**LOC100783618 Translation initiation factor IF2/IF5 domain-containing protein, Glycine max**

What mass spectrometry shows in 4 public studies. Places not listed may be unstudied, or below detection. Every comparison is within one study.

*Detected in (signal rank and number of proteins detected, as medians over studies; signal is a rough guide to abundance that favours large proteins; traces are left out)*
* alternative protein food  no. 930 of 4300 (1 study)
* root  no. 1200 of 5500 (1 study)
* radicle  no. 1000 of 3100 (1 study)
* leaf  no. 2000 of 7200 (1 study)